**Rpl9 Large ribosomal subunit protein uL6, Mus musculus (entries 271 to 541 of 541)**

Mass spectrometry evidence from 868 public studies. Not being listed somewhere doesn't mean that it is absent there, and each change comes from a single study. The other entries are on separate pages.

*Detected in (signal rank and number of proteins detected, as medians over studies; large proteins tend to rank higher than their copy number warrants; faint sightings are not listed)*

• periodontal ligament | rank 310 of 500 (1 study)
• kidney (Mus musculus with Mouse kidney parvovirus) | rank 630 of 2100 (1 study)
• left ventricle | rank 960 of 4800 (5 studies, 460 to 1200)
• heart | rank 840 of 3500 (32 studies, middle half 600 to 1200)
• aortic root | rank 700 of 2400 (1 study)
• hypothalamus | rank 990 of 5000 (8 studies, middle half 820 to 1100)
• epididymal white adipose tissue | rank 980 of 4800 (5 studies, 370 to 1700)
• naive CD4+ T cells | rank 840 of 3500 (4 studies, 400 to 1400)
• ear dermis | rank 640 of 2000 (1 study)
• MH22a cells | rank 1200 of 6300 (1 study)
• ileum (Mus musculus with Schistosoma mansoni) | rank 480 of 1100 (1 study)
• cerebellum | rank 880 of 3600 (9 studies, middle half 600 to 1100)
• back skin dermis | rank 640 of 1900 (1 study)
• adipose tissue | rank 1200 of 6500 (1 study)
• MII oocytes | rank 1100 of 5200 (3 studies, 610 to 2000)
• NCU10K cells | rank 890 of 3600 (1 study)
• metaphase II oocytes | rank 610 of 1600 (1 study)
• ventral tegmental area | rank 860 of 3200 (1 study)
• retina | rank 920 of 3800 (14 studies, middle half 810 to 1100)
• heart left ventricle | rank 990 of 4200 (5 studies, 420 to 2300)
• muscle-tendon junction | rank 900 of 3400 (1 study)
• heart infarct border zone | rank 830 of 2900 (1 study)
• cerebral cortex | rank 1100 of 4800 (14 studies, middle half 1000 to 1500)
• hippocampal graft (Homo sapiens with Mus musculus) | rank 1400 of 7600 (1 study)
• tear fluid | rank 570 of 1300 (2 studies, 480 to 650)
• gastrocnemius muscle | rank 950 of 3400 (5 studies, 520 to 1300)
• extensor digitorum longus muscle | rank 950 of 3400 (2 studies, 940 to 950)
• saliva | rank 850 of 2700 (1 study)
• colon (Mus musculus with Citrobacter rodentium) | rank 1100 of 4700 (1 study)
• soleus muscle | rank 1100 of 4500 (6 studies, 600 to 1500)
• cortico-hippocampal neurons | rank 1000 of 3800 (1 study)
• oocytes | rank 750 of 2000 (7 studies, 420 to 1400)
• lung neutrophils | rank 1100 of 4000 (2 studies, 900 to 1200)
• suprachiasmatic nucleus | rank 640 of 1500 (1 study)
• tibialis anterior muscle | rank 730 of 1900 (4 studies, 570 to 970)
• bone marrow inflammatory monocytes | rank 1400 of 6700 (1 study)
• 1-cell embryo | rank 750 of 2000 (2 studies, 670 to 830)
• peripheral nerve | rank 920 of 2900 (1 study)
• germinal vesicle oocytes | rank 1000 of 3800 (2 studies, 610 to 1500)
• trachea | rank 610 of 1300 (1 study)
• renal proximal tubule cells | rank 770 of 2000 (1 study)
• brain | rank 1200 of 5200 (42 studies, middle half 940 to 1600)
• quadriceps muscle | rank 990 of 3100 (3 studies, 980 to 1800)
• motor cortex | rank 810 of 2100 (1 study)
• cone photoreceptors | rank 600 of 1100 (1 study)
• astrocytes | rank 1500 of 6800 (2 studies, 670 to 2300)
• cortex | rank 910 of 2500 (3 studies, 740 to 1300)
• cerebral microvessels | rank 880 of 2300 (1 study)
• Th17 cells | rank 1300 of 4600 (2 studies, 170 to 2400)
• alveolar type 2 cells | rank 1100 of 3700 (1 study)
• oocytes and preimplantation embryos | rank 960 of 2600 (1 study)
• late 1-cell embryo | rank 1400 of 5200 (2 studies)
• medial prefrontal cortex | rank 940 of 2400 (1 study)
• colonic mucus | rank 760 of 1500 (1 study)
• hippocampus | rank 1300 of 4300 (37 studies, middle half 1000 to 1600)
• striatum | rank 1400 of 4900 (8 studies, middle half 1000 to 2100)
• late 2-cell embryo | rank 1400 of 5200 (2 studies, 1200 to 1700)
• synovial fluid | rank 880 of 2000 (1 study)
• subcutaneous adipose tissue | rank 1600 of 6200 (2 studies, 1300 to 1800)
• cochlea | rank 720 of 1300 (1 study)
• forebrain | rank 1400 of 4700 (2 studies, 1200 to 1600)
• prefrontal cortex | rank 1500 of 5600 (4 studies, 660 to 2600)
• sperm | rank 1200 of 3400 (2 studies, 1100 to 1300)
• corpus callosum | rank 1500 of 5100 (2 studies, 1300 to 1600)
• visceral adipose tissue | rank 1600 of 6300 (2 studies, 1300 to 2000)
• primary neurons | rank 630 of 900 (1 study)
• tendon | rank 1000 of 2300 (3 studies, 140 to 1600)
• thalamus | rank 2000 of 8800 (1 study)
• middle cerebral artery | rank 690 of 1100 (1 study)
• bone marrow neutrophils | rank 1300 of 3700 (4 studies, 420 to 1700)
• urine | rank 1000 of 2000 (1 study)
• circle of Willis | rank 1400 of 4000 (1 study)
• 2-cell embryo | rank 1100 of 2200 (1 study)
• medial forebrain bundle | rank 930 of 1500 (1 study)
• 4-cell embryo | rank 1100 of 2000 (3 studies, 940 to 1500)
• flexor digitorum brevis muscle | rank 1100 of 1700 (1 study)
• olfactory bulb | rank 1600 of 3200 (2 studies, 1400 to 1700)
• frontal cortex | rank 1900 of 4200 (1 study)
• nucleus accumbens | rank 1800 of 3600 (2 studies, 1200 to 2300)
• activated CD4+ T cells | rank 2400 of 4600 (2 studies, 1800 to 3000)
• mammary xenograft tumor (Homo sapiens with Mus musculus) | rank 4200 of 8100 (1 study)

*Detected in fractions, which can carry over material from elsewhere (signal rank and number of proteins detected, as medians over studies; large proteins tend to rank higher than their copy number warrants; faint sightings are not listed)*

• B16-F10 cells, protein aggregates | rank 24 of 1400 (1 study)
• J774 macrophages, light membranes | rank 59 of 3100 (1 study)
• neocortex, 80S ribosomes | rank 82 of 2200 (1 study)
• C2C12 cells, cytoplasm | rank 160 of 6900 (1 study)
• bone marrow, cytoplasm | rank 210 of 7300 (1 study)
• neocortex, polysomes | rank 110 of 2000 (1 study)
• embryonic stem cells, ribosome-associated proteins | rank 72 of 730 (1 study)
• GT1-7 cells, light organelle pellet | rank 160 of 3500 (1 study)
• embryonic stem cells, cytosol | rank 160 of 3300 (1 study)
• cortical neurons, membranes | rank 120 of 1900 (1 study)
• pluripotent stem cells, chromatin | rank 210 of 5600 (1 study)
• induced regulatory T cells, cell surface | rank 140 of 2400 (1 study)
• RAW264.7 cells, phagosomes | rank 150 of 2800 (1 study)
• MC3T3-E1 cells, matrix vesicles | rank 120 of 1600 (1 study)
• macrophages, ribosomes | rank 110 of 1400 (1 study)
• brain, extracellular vesicles | rank 150 of 2300 (2 studies, 89 to 200)
• embryonic tissues, ribosomes | rank 76 of 570 (1 study)
• frontal cortex, synaptosomes | rank 180 of 3000 (1 study)
• embryonic stem cells, nucleus | rank 210 of 4200 (3 studies, 46 to 680)
• bone marrow-derived dendritic cells, phagosomes | rank 160 of 2300 (1 study)
• Engelbreth-Holm-Swarm sarcoma, extracellular matrix | rank 140 of 1600 (1 study)
• forebrain, ribosome-enriched fraction | rank 75 of 400 (1 study)
• thymus, ribosomes | rank 61 of 230 (1 study)
• embryonic stem cells, ribosome pellet | rank 110 of 730 (1 study)
• liver, ribosomes | rank 68 of 280 (1 study)
• brain, pericentric heterochromatin | rank 220 of 2800 (1 study)
• C2C12 cells, nucleus | rank 320 of 5800 (1 study)
• mesothelial cells, membranes | rank 330 of 6000 (1 study)
• stem cells, chromatin | rank 290 of 4300 (1 study)
• kidney, ribosomes | rank 82 of 310 (1 study)
• T-cell blasts, exosomes | rank 270 of 3500 (1 study)
• embryonic stem cells, mitotic chromosomes | rank 260 of 3100 (1 study)
• splenic dendritic cells, intracellular compartment | rank 190 of 1500 (1 study)
• mesothelial cells, cytosol | rank 340 of 4200 (1 study)
• pancreas, extracellular matrix-enriched fraction | rank 190 of 1200 (1 study)
• tail tendon, soluble fraction | rank 270 of 2600 (1 study)
• GT1-7 cells, mitochondria | rank 320 of 3400 (1 study)
• Neuro-2a cells, soluble fraction | rank 200 of 1300 (1 study)
• liver, pericentric heterochromatin | rank 260 of 2100 (1 study)
• liver, nuclear extract | rank 450 of 6500 (1 study)
• small intestinal epithelial cells, membranes | rank 460 of 6400 (1 study)
• E0771 LM2 cells, plasma membrane | rank 330 of 3300 (1 study)
• pachytene/diplotene/diakinesis spermatocytes, chromatin | rank 260 of 2000 (1 study)
• small intestinal epithelial cells, cytosol | rank 440 of 4900 (1 study)
• skeletal muscle, insoluble fraction | rank 260 of 1800 (1 study)
• Neuro-2a cells, insoluble fraction | rank 180 of 800 (1 study)
• liver, cytoplasm | rank 540 of 6600 (1 study)
• iKras PDAC cells, OOPS organic phase | rank 340 of 2600 (1 study)
• embryonic stem cells, acid-extracted histones | rank 240 of 1200 (1 study)
• brain, nucleus | rank 400 of 3100 (1 study)
• spinal cord, insoluble fraction | rank 450 of 3800 (1 study)
• leptotene/zygotene spermatocytes, chromatin | rank 300 of 1700 (1 study)
• T-cell blasts, T-cell immunological synaptosomes | rank 420 of 3300 (1 study)
• liver, mitochondria | rank 350 of 2200 (5 studies, 190 to 490)
• hepatic stellate cells, cytosol | rank 420 of 3100 (1 study)
• heart, decellularized extracellular matrix | rank 390 of 2600 (1 study)
• blood plasma, extracellular vesicles | rank 310 of 1500 (1 study)
• liver, nucleus | rank 420 of 2800 (1 study)
• inferior colliculus, synaptosome-enriched P2 fraction | rank 560 of 4700 (1 study)
• embryonic fibroblasts, membranes | rank 500 of 3700 (1 study)
• liver, membranes | rank 490 of 3500 (1 study)
• bone marrow, membranes | rank 800 of 8500 (1 study)
• retina photoreceptor segments, photoreceptor segments | rank 480 of 3000 (1 study)
• embryonic fibroblasts, chromatin gradient fraction 2 | rank 380 of 1900 (1 study)
• testis, 80S ribosomes | rank 330 of 1400 (1 study)
• embryonic stem cells, nuclear extract | rank 510 of 3200 (2 studies, 390 to 630)
• liver, post-nuclear supernatant | rank 570 of 3800 (1 study)
• splenic dendritic cells, plasma membrane | rank 340 of 1400 (1 study)
• cerebral cortex, cytosol | rank 860 of 8200 (1 study)
• intestinal organoids, mitochondria | rank 540 of 2700 (1 study)
• embryonic stem cells, chromatin | rank 670 of 4200 (3 studies, 260 to 1500)
• epiblast stem cells, chromatin | rank 650 of 4000 (1 study)
• lung, nuclear extract | rank 890 of 7400 (1 study)
• adipocytes, extracellular vesicles | rank 440 of 1800 (1 study)
• kidney, nuclear extract | rank 920 of 7200 (1 study)
• embryonic fibroblasts, cytoplasm | rank 500 of 2000 (1 study)
• hippocampus, cytosol | rank 990 of 7800 (1 study)
• skeletal muscle, soluble fraction | rank 630 of 3100 (1 study)
• primary hepatocytes, insoluble fraction | rank 540 of 2200 (1 study)
• intestine, integral membranes | rank 520 of 1900 (1 study)
• dermal microvascular endothelial cells, extracellular vesicles | rank 680 of 3300 (1 study)
• brain endothelial cells, extracellular vesicles | rank 850 of 4900 (1 study)
• retina outer nuclear layer, outer nuclear layer | rank 690 of 3200 (1 study)
• embryonic fibroblasts, chromatin gradient fraction 4 | rank 550 of 1900 (1 study)
• heart, mitochondria | rank 600 of 2200 (2 studies, 330 to 870)
• heart left ventricle, soluble fraction | rank 800 of 3800 (1 study)
• hepatic stellate cells, membranes | rank 810 of 3900 (1 study)
• bone marrow-derived macrophages, phagosomes | rank 600 of 2100 (1 study)
• brown adipocytes, mitochondria | rank 820 of 3200 (1 study)
• heart, membranes | rank 890 of 3800 (2 studies, 800 to 980)
• early differentiated embryonic stem cells, chromatin | rank 940 of 4200 (1 study)
• striatum, synaptic membranes | rank 790 of 3000 (1 study)
• cortical cultures, culture medium | rank 740 of 2500 (1 study)
• striatum, synaptosomes | rank 1400 of 7800 (1 study)
• gonadal white adipocytes, culture medium | rank 1300 of 6900 (1 study)
• cancer-associated fibroblasts, culture medium | rank 920 of 3400 (1 study)
• astrocytes, culture medium | rank 970 of 3400 (1 study)
• retina, membranes | rank 1100 of 4200 (1 study)
• gastrocnemius muscle, soluble fraction | rank 1200 of 4300 (1 study)
• cerebral cortex, synaptosomes | rank 1500 of 6400 (2 studies, 1200 to 1800)
• hippocampus, synaptosomes | rank 1300 of 4800 (3 studies, 330 to 1500)
• bone marrow neutrophils, neutrophil extracellular traps | rank 1400 of 4600 (1 study)

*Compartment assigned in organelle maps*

• ribosome | liver, tibialis anterior muscle

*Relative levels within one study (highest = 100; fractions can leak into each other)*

• blastocyst 100, morula 54, germinal vesicle oocytes 16, metaphase II oocytes 16, down to 2-cell embryo 7
• liver 100, kidney 57, brain 34
• intestinal crypt (Paneth cell-enriched) 100, intestinal villus 24, intestinal smooth muscle 19
• thymus 100, spleen 70, lung 16, kidney 13
• blastocyst 100, morula 52, 8-cell embryo 33, MII oocytes 28, down to late 2-cell embryo 16
• liver 100, kidney 43, brain 27
• liver 100, small intestine 97, stomach 93, bone marrow 82, down to skeletal muscle 22
• dorsal root ganglion 100, paw skin 85, dorsal spinal cord 32, sciatic nerve 20
• fractions of neural stem cells: cytosol 100, whole 49, nucleus 24
• fractions of 4T1 cells: small extracellular vesicles 100, large extracellular vesicles 93, 2800 g pellet 91, blebbisomes 27, down to motile vesicles 3

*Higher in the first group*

• 8-cell embryo vs 4-cell embryo [mouse oocytes and preimplantation embryos]: 1.9-fold (n=3)
• LPS + IL-4 stimulation vs naive [primary B cells from mouse lymph nodes, activated in culture]: 2.6-fold (n=3)
• activated vs naive [primary B cells from mouse lymph nodes]: 3.5-fold (n=3)
• LPS and IL-4 (24 h) vs naive [CD19+ B cells sorted from lymph nodes of adult C57BL/6 mice]: 2.2-fold (n=3)
• anti-CD40 (40 h) vs naive [B cells purified from lymph nodes of adult C57BL/6 mice]: 1.6-fold (n=3)
• anti-CD40 + IL-4 (40 h) vs naive [B cells purified from lymph nodes of adult C57BL/6 mice]: 1.6-fold (n=3)
• anti-IgM (40 h) vs naive [B cells purified from lymph nodes of adult C57BL/6 mice]: 2.5-fold (n=3)
• anti-IgM + anti-CD40 (40 h) vs naive [B cells purified from lymph nodes of adult C57BL/6 mice]: 2.5-fold (n=3); this study has 2 more such comparisons
• blastocyst vs full-grown oocyte [blastocysts from C57BL/6J female x PWK/PhJ male mice, cultured in vitro from 8-cell embryos vs full-grown oocytes of C57BL/6J female mice]: 3.7-fold (n=2)
• methyl beta-cyclodextrin (24 h) vs vehicle [membrane fraction of bone marrow cells from INR leukemic mice cultured ex vivo]: 1.5-fold (n=3)
• CD3/CD28 stimulation for 48 h vs not stimulated, Foxk1 knockout [CD8+ T cells from wild-type mice]: 2.1-fold (n=4)
• neonatal vs normal-hearing adult [cochleae of male BALB/c mice vs cochleae of adult male BALB/c mice]: 2.9-fold (n=3)
• RAPIDASH eluate vs sucrose cushion pellet [ribosome-associated proteins enriched by RAPIDASH from mouse E14 embryonic stem cells vs ribosome-containing sucrose cushion pellet from mouse E14 embryonic stem cells]: 1.6-fold (n=3)
• medium from Atg7 knockout adipocytes vs medium from wild type adipocytes, both on high-fat diet [medium conditioned for 24 h by gonadal white adipose tissue adipocytes from high-fat-diet-fed mice]: 1.6-fold (n=4)
• MYC-driven hepatocellular carcinoma (MYC on) vs normal liver (MYC off) [liver of LAP-tTA/tetO-MYC mice]: 2.8-fold (n=9)
• morula vs 8-cell embryo [mouse oocytes and pre-implantation embryos, zona pellucida removed]: 3.9-fold (n=2)
• 24 h activation with anti-CD3/CD28 vs resting, young mice [naive CD4+ T cells purified from spleens of mice]: 2.6-fold (n=3)
• Pkp2 conditional knockout vs control [right ventricle of mice]: 1.7-fold (n=5)
• glutamatergic neuron-specific Fbxo7 knockout vs wild type [synaptic membrane fraction from striatum of mice]: 1.7-fold (n=3)
• smooth muscle-specific LRP1 knockout vs wild type [superior mesenteric artery of 14-week-old mice]: 1.7-fold (n=4)

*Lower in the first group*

• trametinib plus nintedanib (7 days) vs untreated [secreted proteins in concentrated culture supernatant of mouse 9091 pancreatic cancer cells]: 1.5-fold (n=3)
• 4 weeks vs 1 week of age [brain of C57BL/6J mice]: 1.8-fold (n=9)
• 12 weeks high-fat diet vs chow diet, in wild type [brown adipose tissue of mice]: 1.5-fold (n=4)
• Beng50 vs untreated, wild-type cells [cultured mouse cells with wild-type ZNG1]: 1.6-fold (n=4)
• ZNG1 mutant vs wild type, both with Beng50 [cultured mouse cells with mutant ZNG1 vs cultured mouse cells with wild-type ZNG1]: 1.6-fold (n=4)
• 2i + LIF medium vs serum + LIF medium [chromatin purified by SPACE from 46C mouse embryonic stem cells]: 1.5-fold (n=2)
• LPS (6 h) vs untreated [immortalized mouse macrophages (wild type)]: 1.7-fold (n=3)
• LPS (24 h) vs untreated, in MARCKS knockout cells [immortalized mouse macrophages with CRISPR MARCKS knockout]: 1.7-fold (n=3)
• K6W-Ub transgenic vs wild type, at postnatal day 1 [whole lenses of postnatal day 1 C57BL/6J mice]: 1.3-fold (n=3)
• hepatocyte-specific Atg7 knockout vs control [cytoplasmic fraction of livers from 3-month-old C57BL/6 mice]: 1.6-fold
• day 21 vs day 7 of osteogenic differentiation [matrix vesicles isolated from extracellular matrix of MC3T3-E1 mouse osteoblast cultures]: 3.1-fold (n=3)
• tirapazamine-resistant subline (kept in 5 µM tirapazamine) vs parental line [mouse MH22a hepatoma cells]: 1.3-fold (n=3)
• IFN-γ activation vs resting [phagosomes isolated from RAW264.7 mouse macrophages]: 1.6-fold (n=3)
• 14-week-old vs 4-week-old females [sciatic nerve of C57BL/6J mice]: 1.5-fold (n=3)
• exercise training vs sedentary [triceps muscle of mice]: 1.7-fold (n=5)
• proximal tubule megalin deletion vs Cre-negative control, before cardiac arrest and CPR [24 h urine collections from adult LRP2(fl/fl);apoE-Cre mice]: 4-fold (n=2)

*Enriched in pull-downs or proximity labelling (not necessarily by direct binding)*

• FLNc d18-21 pull-down vs FLNc d1-3 pull-down [pull-downs with recombinant human FLNc domains from lysates of differentiated mouse C2 myotubes]: 3.7-fold (n=5)
• GFP-Eps8 pull-down vs GFP alone, both treated with 50 µM CK-666 for 1 h [anti-GFP pull-downs from mouse CAD cells]: quantified only in Eps8 CK-666 (n=5)
• Myc-BirA*-TRIM67 deltaRING pull-down vs Myc-BirA* alone [streptavidin pull-downs of biotinylated proteins from cultured mouse embryonic cortical neurons]: 2-fold (n=2)
• FUS pull-down vs control pull-down [affinity pull-downs from cultured mouse cells]: 6.4-fold (n=4)
• AMPK-alpha pull-down vs normal IgG pull-down, after sham injury [immunoprecipitates from lysed sciatic dorsal root ganglia of adult mice]: 5.5-fold (n=2)
• AMPK-alpha pull-down vs normal IgG pull-down, after sciatic nerve axotomy [immunoprecipitates from lysed sciatic dorsal root ganglia of adult mice]: 3.5-fold (n=2)
• Klf2 pull-down vs control pull-down [nuclear extracts of mouse embryonic stem cells incubated with beads]: 4.2-fold (n=2, technical repeats)
• EU-labelled vs no-EU control, 0 h of NANOG degradation [EU-RNA click-chemistry pull-downs from mouse embryonic stem cells]: quantified only in EU 0 h (n=3)
• EU-labelled vs no-EU control, 2 h of NANOG degradation [EU-RNA click-chemistry pull-downs from mouse embryonic stem cells]: quantified only in EU 2 h (n=3)
• EU-labelled vs no-EU control, 6 h of NANOG degradation [EU-RNA click-chemistry pull-downs from mouse embryonic stem cells]: quantified only in EU 6 h (n=3)
• KLF5 antibody pull-down vs IgG control [anti-KLF5 and control IgG immunoprecipitations from mouse E14 embryonic stem cells]: 5.4-fold (n=3)
• HA ribosome pull-down vs control without HA, sham surgery [TRAP eluates from hearts of RiboTag mice]: 51-fold (n=4)
• HA ribosome pull-down vs control without HA, after transverse aortic constriction [TRAP eluates from hearts of RiboTag mice]: 80-fold (n=4)
• anti-α1 IP vs anti-Gria2/3 control IP [immunoprecipitates from mouse olfactory bulb extract]: 2-fold (n=4)
• 3XFLAG-TAZ pull-down vs 3XFLAG-Ruby pull-down [anti-FLAG pull-downs from conditionally immortalized mouse podocytes (hsMPs) expressing 3XFLAG-tagged protein]: quantified only in TAZ bait (n=5)
• 5' triphosphate ssRNA vs 5' hydroxyl ssRNA [nucleic acid affinity pull-downs from lysates of mouse RAW 264.7 macrophages]: 2.4-fold (n=4)
• Anxa1-Cre APEX2 pull-down vs Cre-negative control, Lrrk2 G2019S vehicle [streptavidin pull-downs of APEX2-biotinylated proteins from the substantia nigra pars compacta of adult mice with Anxa1-Cre-targeted dopamine neurons]: 4.9-fold (n=3)

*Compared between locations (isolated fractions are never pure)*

• MoVes vs small EVs [extracellular vesicles from mouse 4T1 breast cancer cells]: 27-fold lower (n=3)
• MoVes vs large EVs [extracellular vesicles from mouse 4T1 breast cancer cells]: 32-fold lower (n=3)
• brain capillary fraction vs whole brain lysate [Mus musculus]: 1.9-fold higher (n=4)
• cerebellum vs hippocampus, males [Mus musculus synaptic membranes]: 3.1-fold higher (n=4)
• dorsal spinal cord vs dorsal root ganglia [Mus musculus]: 3.1-fold lower (n=6)
• crypt region (Paneth cell-enriched) vs villi [laser-capture microdissected regions of mouse small intestine]: 3.9-fold higher (n=3)
• crypt region (Paneth cell-enriched) vs smooth muscle [laser-capture microdissected regions of mouse small intestine]: 5.2-fold higher (n=3)
• kidney vs brain [Mus musculus]: 1.7-fold higher (n=2)
• kidney vs brain [Mus musculus]: 1.6-fold higher (n=2)
• kidney vs liver, ZT4 [Mus musculus nuclear extract]: 2.1-fold lower (n=3)
• kidney vs liver, ZT7 [Mus musculus nuclear extract]: 4.3-fold lower (n=3)
• liver vs brain [Mus musculus]: 3-fold higher (n=2)
• liver vs brain [Mus musculus]: 3.7-fold higher (n=2)
• lung vs liver [Mus musculus membranes]: 1.7-fold lower (n=3)
• lung vs liver, ZT7 [Mus musculus nuclear extract]: 6-fold lower (n=3)
• nucleus vs whole cell input [mouse neural stem cells]: 2.1-fold lower (n=4)
• nucleus vs cytosol [mouse neural stem cells]: 4.3-fold lower (n=4)
• outer nuclear layer vs photoreceptor segments, in control mice [Mus musculus]: 1.9-fold lower (n=6)
• TIS vs parental cell lysate [Mus musculus T-cell blasts]: 3.9-fold lower (n=3)
• exosomes vs parental cell lysate [Mus musculus T-cell blasts]: 11-fold lower (n=3)
• TIS vs parental cell lysate [Mus musculus T-cell blasts]: 5.3-fold lower (n=3)
• exosomes vs parental cell lysate [Mus musculus T-cell blasts]: 1.7-fold lower (n=3)
• telencephalon vs cerebellum [Mus musculus]: 1.4-fold lower (n=4)

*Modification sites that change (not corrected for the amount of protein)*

• S135 phosphorylation (P51410): wild-type ULK1 vs kinase-dead ULK1 [mouse embryonic fibroblast lysate immobilized on beads, on-bead in vitro kinase assay]: 5.5-fold higher (n=3)